**VACWR178 – Protein A52 in Vaccinia virus**

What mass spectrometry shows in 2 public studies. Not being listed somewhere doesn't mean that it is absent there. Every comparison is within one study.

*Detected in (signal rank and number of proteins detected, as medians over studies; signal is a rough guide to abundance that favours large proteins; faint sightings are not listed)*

- HFFF-TERT fibroblasts (Homo sapiens with Vaccinia virus)  rank 3700 of 7200 (1 study)

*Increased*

- vaccinia virus 4 h vs 18 h mock — human HFFF-TERT fibroblasts — 9.9x (n=3)
- vaccinia virus 6 h vs 18 h mock — human HFFF-TERT fibroblasts — 10x (n=3)
- vaccinia virus 8 h vs 18 h mock — human HFFF-TERT fibroblasts — 9.3x (n=3)
- vaccinia virus 12 h vs 18 h mock — human HFFF-TERT fibroblasts — 8.2x (n=3); this study has 4 more such comparisons
- vvDD-IL15 vaccinia virus infection vs mock — human PANC-1 pancreatic carcinoma cells — 6.1x (n=4)
- vvDD-IL2 vaccinia virus infection vs mock — human PANC-1 pancreatic carcinoma cells — 4.8x (n=4)

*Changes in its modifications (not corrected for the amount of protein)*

- Y186 phosphorylation (Q01220): vvDD-IL2 vaccinia virus infection vs mock — human PANC-1 pancreatic carcinoma cells — 4.2x higher (n=4)
- Y28 phosphorylation (Q01220): vvDD-IL2 vaccinia virus infection vs mock — human PANC-1 pancreatic carcinoma cells — 9.3x higher (n=4)